Title: Nitrilase 1 (NIT1) in Equus caballus

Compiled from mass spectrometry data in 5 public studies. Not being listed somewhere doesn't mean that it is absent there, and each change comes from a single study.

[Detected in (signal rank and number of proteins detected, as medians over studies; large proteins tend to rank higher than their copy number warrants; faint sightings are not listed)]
  left ventricle	#1200 of 3600 (2 studies, 800 to 1700)
  left atrium	#1300 of 3100 (3 studies, 1300 to 2000)
  right ventricle	#1700 of 4600 (1 study)
  right atrium	#1600 of 3900 (2 studies, 1100 to 2100)
  articular cartilage	#1700 of 3000 (1 study)
  superficial digital flexor tendon	#2900 of 4600 (1 study)